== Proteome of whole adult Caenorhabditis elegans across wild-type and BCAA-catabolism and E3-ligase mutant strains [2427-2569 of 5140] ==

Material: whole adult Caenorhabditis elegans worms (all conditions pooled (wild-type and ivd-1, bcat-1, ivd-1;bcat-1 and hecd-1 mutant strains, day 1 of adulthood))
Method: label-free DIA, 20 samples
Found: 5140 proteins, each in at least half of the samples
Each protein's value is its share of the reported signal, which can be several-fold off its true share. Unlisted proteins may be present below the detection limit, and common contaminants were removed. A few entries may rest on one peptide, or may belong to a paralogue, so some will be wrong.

2427. CELE_F35D11.5 (Cytochrome c oxidase assembly factor 3): 31 ppm
2428. glh-2 (ATP-dependent RNA helicase glh-2): 31 ppm
2429. CELE_T21D12.12 (BPTI/Kunitz inhibitor domain-containing protein): 31 ppm
2430. nol-6 (Nucleolar protein 6): 31 ppm
2431. unc-101 (AP-1 complex subunit mu-1-I): 31 ppm
2432. fgt-1 (Facilitated glucose transporter protein 1): 31 ppm
2433. mpst-3 (MercaptoPyruvate SulfurTransferase homolog): 31 ppm
2434. nduf-2.2 (NADH Ubiquinone oxidoreductase Fe-S protein): 31 ppm
2435. F25B5.6 (Putative folylpolyglutamate synthase): 31 ppm
2436. C35D10.1 (ER membrane protein complex subunit 7 homolog): 31 ppm
2437. pdcd-2 (PDCD (Mammalian ProgrammeD Cell Death protein) homolog): 31 ppm
2438. CELE_F07A11.5 (Ribokinase): 31 ppm
2439. C45G9.9 (Uncharacterized protein C45G9.9): 31 ppm
2440. mpdu-1 (Mannose-P-dolichol utilization defect 1 protein homolog): 31 ppm
2441. R74.7 (Putative tRNA (cytidine(32)/guanosine(34)-2'-O)-methyltransferase): 31 ppm
2442. csn-6 (COP9 signalosome complex subunit 6): 31 ppm
2443. CELE_F29C6.1 (TCTP domain-containing protein): 31 ppm
2444. smc-3 (Structural maintenance of chromosomes protein 3): 31 ppm
2445. CELE_Y39A1A.3 (Sjogren's syndrome/scleroderma autoantigen 1 (Autoantigen p27)): 31 ppm
2446. cyp-35a3 (CYtochrome P450 family): 31 ppm
2447. CELE_Y45F10D.4 (NIF system FeS cluster assembly NifU N-terminal domain-containing protein): 31 ppm
2448. ncx-1 (Na/Ca eXchangers): 31 ppm
2449. C34B2.5 (TPR_REGION domain-containing protein): 31 ppm
2450. CELE_Y73C8B.3 (AB hydrolase-1 domain-containing protein): 31 ppm
2451. CELE_T05H10.1 (Ubiquitin carboxyl-terminal hydrolase): 31 ppm
2452. E02H1.6 (Adenylate kinase isoenzyme 6 homolog): 31 ppm
2453. mrpl-19 (Large ribosomal subunit protein bL19m): 31 ppm
2454. ttr-32 (TransThyretin-Related family domain): 31 ppm
2455. clec-84 (C-type LECtin): 31 ppm
2456. CELE_F28C6.8 (Phosphatidylglycerophosphatase and protein-tyrosine phosphatase 1): 31 ppm
2457. faah-4 (Monoglyceride lipase faah-4): 31 ppm
2458. del-6 (DEgenerin Like): 31 ppm
2459. myo-6 (MYOsin heavy chain structural genes): 31 ppm
2460. skr-4 (SKp1 Related (Ubiquitin ligase complex component)): 31 ppm
2461. pro-3 (Protein SDA1 homolog): 31 ppm
2462. ant-1.4 (Adenine Nucleotide Translocator): 31 ppm
2463. ubr-1 (E3 ubiquitin-protein ligase ubr-1): 31 ppm
2464. hxk-3 (Phosphotransferase): 31 ppm
2465. cor-1 (Coronin-like protein cor-1): 31 ppm
2466. CELE_R04B5.5 (Sorbitol dehydrogenase): 31 ppm
2467. tac-1 (Transforming acid coiled-coil-containing protein 1): 31 ppm
2468. CELE_F42C5.9 (PH domain-containing protein): 31 ppm
2469. cec-5 (C.Elegans Chromodomain protein): 31 ppm
2470. F52C9.3 (Uncharacterized protein F52C9.3): 30 ppm
2471. hsb-1 (Heat Shock factor Binding protein): 30 ppm
2472. CELE_Y37E3.11 (ethanolamine-phosphate cytidylyltransferase): 30 ppm
2473. hsp-16.48 (Heat shock protein Hsp-16.48/Hsp-16.49): 30 ppm
2474. C27B7.2 (Phospholipid scramblase): 30 ppm
2475. mrps-7 (Small ribosomal subunit protein uS7m): 30 ppm
2476. col-142 (COLlagen): 30 ppm
2477. clpp-1 (ATP-dependent Clp protease proteolytic subunit 1, mitochondrial): 30 ppm
2478. rde-4 (RNA interference promoting factor): 30 ppm
2479. htp-2 (Him-Three Paralog): 30 ppm
2480. msi-1 (RNA-binding protein Musashi homolog 1): 30 ppm
2481. CELE_H43I07.3 (dolichyl-phosphate beta-glucosyltransferase): 30 ppm
2482. rpb-10 (DNA-directed RNA polymerases I, II, and III subunit RPABC5): 30 ppm
2483. tba-9 (Tubulin alpha chain): 30 ppm
2484. ncap-1 (NeCAP (NECAP) endocytosis associated protein homolog): 30 ppm
2485. F37F2.2 (Probable signal recognition particle 19 kDa protein): 30 ppm
2486. mrpl-18 (Large ribosomal subunit protein uL18m): 30 ppm
2487. CELE_F10C1.9 (Lamin): 30 ppm
2488. CELE_Y17G7B.3 (hydroxyacylglutathione hydrolase): 30 ppm
2489. wdr-5.1 (WD repeat-containing protein wdr-5.1): 30 ppm
2490. CELE_R10E9.2 (Major sperm protein): 30 ppm, seen in 19 of 20
2491. nrf-6 (Nose resistant to fluoxetine protein 6): 30 ppm
2492. spp-23 (SaPosin-like Protein family): 30 ppm, seen in 19 of 20
2493. ugt-48 (Putative UDP-glucuronosyltransferase ugt-48): 30 ppm
2494. ttr-27 (TransThyretin-Related family domain): 30 ppm
2495. CELE_Y47G6A.19 (Zinc carboxypeptidase A 1): 30 ppm
2496. pmp-2 (Peroxisomal Membrane Protein related): 30 ppm
2497. grd-14 (GRounDhog (Hedgehog-like family)): 30 ppm
2498. selt-1.1 (Thioredoxin reductase-like selenoprotein T homolog selt-1.1): 30 ppm
2499. C01F1.1 (Transcription initiation factor IIF subunit alpha): 30 ppm
2500. fpn-1.1 (FerroPortiN): 30 ppm
2501. dcn-1 (Defective in cullin neddylation protein 1): 30 ppm
2502. CELE_Y69H2.7 (ATP-dependent DNA helicase): 30 ppm
2503. wip-1 (Wiskott-Aldrich syndrome protein (WASP)-Interacting Protein and gene assignment): 30 ppm
2504. C01B4.6 (Aldose 1-epimerase): 30 ppm
2505. ani-2 (Anillin-like protein 2): 30 ppm
2506. vps-35 (Vacuolar protein sorting-associated protein 35): 30 ppm
2507. otub-1 (Ubiquitin thioesterase otubain-like): 30 ppm
2508. tnt-3 (TropoNin T): 30 ppm
2509. 2O16 (2O16): 30 ppm
2510. F40B5.2 (Putative metallophosphoesterase F40B5.2): 30 ppm, seen in 19 of 20
2511. C44B7.7 (gamma-glutamylcyclotransferase): 30 ppm
2512. pxl-1 (Paxillin homolog 1): 30 ppm
2513. marg-1 (Pharyngeal MARGginal cell marker): 30 ppm
2514. prp-3 (Yeast PRP (Splicing factor) related): 30 ppm
2515. C32E8.9 (Ethylmalonyl-CoA decarboxylase): 30 ppm
2516. CELE_R09F10.1 (Papain family cysteine protease): 30 ppm
2517. map-1 (Methionine aminopeptidase): 30 ppm
2518. gba-4 (Putative glucosylceramidase 4): 30 ppm
2519. CELE_F56D3.1 (Apple domain-containing protein): 30 ppm
2520. CELE_F07F6.8 (Apolipoprotein L3-like): 29 ppm
2521. cyp-35a2 (CYtochrome P450 family): 29 ppm
2522. CELE_K11H12.4 (CUB_2 domain-containing protein): 29 ppm
2523. CELE_K08F4.3 (Translocon-associated protein subunit beta): 29 ppm
2524. Y18D10A.9 (Probable cytosolic iron-sulfur protein assembly protein CIAO1 homolog): 29 ppm
2525. CELE_F58B4.5 (CHK kinase-like domain-containing protein): 29 ppm
2526. CELE_Y77E11A.7 (SET domain-containing protein): 29 ppm, seen in 15 of 20
2527. atp-6 (ATP synthase subunit a): 29 ppm
2528. rol-1 (ROLler: helically twisted, animals roll when moving): 29 ppm, seen in 18 of 20
2529. tns-1 (Tensin homolog): 29 ppm
2530. mrpl-53 (Mitochondrial Ribosomal Protein, Large): 29 ppm
2531. CELE_F28B3.10 (Chloride channel protein CLC-d): 29 ppm
2532. pro-2 (Nucleolar complex protein 2 homolog): 29 ppm
2533. rpb-4 (RNA Polymerase II (B) subunit): 29 ppm
2534. mrpl-30 (Mitochondrial Ribosomal Protein, Large): 29 ppm
2535. dyrb-1 (Dynein light chain roadblock): 29 ppm
2536. C44C10.9 (CX domain-containing protein): 29 ppm
2537. CELE_F26F4.12 (ANK_REP_REGION domain-containing protein): 29 ppm
2538. lim-9 (LIM domain family): 29 ppm
2539. coq-6 (Ubiquinone biosynthesis monooxygenase COQ6, mitochondrial): 29 ppm
2540. CELE_K02B7.3 (Phage protein): 29 ppm
2541. tcer-1 (TransCription Elongation Regulator homolog): 29 ppm
2542. csc-1 (Chromosome segregation and cytokinesis defective protein 1): 29 ppm
2543. sly-1 (SLY1 homolog): 29 ppm
2544. cle-1 (CLE-1C protein): 29 ppm
2545. CELE_Y41D4B.11 (DUF1014-domain-containing protein): 29 ppm
2546. mif-2 (MIF-like protein mif-2): 29 ppm, seen in 19 of 20
2547. cyp-25a2 (CYtochrome P450 family): 29 ppm
2548. ctg-1 (Protein ctg-1): 29 ppm
2549. tag-96 (Galactokinase): 29 ppm
2550. kmo-1 (Kynurenine 3-monooxygenase): 29 ppm
2551. ugt-41 (UDP-GlucuronosylTransferase): 29 ppm
2552. pptr-2 (Protein Phosphatase 2A (Two A) Regulatory subunit): 29 ppm
2553. hut-1 (Yeast Homolog UDP-Gal Transporter): 29 ppm
2554. pcyt-1 (Putative choline-phosphate cytidylyltransferase): 29 ppm
2555. CELE_Y48A6B.7 (CMP/dCMP-type deaminase domain-containing protein): 29 ppm
2556. egg-1 (LDL receptor repeat-containing protein egg-1): 29 ppm
2557. CELE_F54C9.3 (Ovule protein): 29 ppm
2558. C46C2.2 (Major facilitator superfamily (MFS) profile domain-containing protein): 29 ppm
2559. sem-5 (Sex muscle abnormal protein 5): 29 ppm
2560. chat-1 (CDC50 family protein chat-1): 28 ppm
2561. dhs-30 (DeHydrogenases, Short chain): 28 ppm
2562. CELE_W02D3.12 (Succinate dehydrogenase assembly factor 4, mitochondrial): 28 ppm
2563. CELE_Y87G2A.19 (LITAF domain-containing protein): 28 ppm
2564. gpx-7 (Glutathione peroxidase): 28 ppm
2565. CELE_F08F8.7 (Ribulose-phosphate 3-epimerase): 28 ppm
2566. spt-5 (Transcription elongation factor SPT5): 28 ppm
2567. srp-7 (Serpin domain-containing protein): 28 ppm
2568. CELE_Y34B4A.9 (DUF19 domain-containing protein): 28 ppm
2569. CELE_M01F1.4 (Transmembrane protein 245): 28 ppm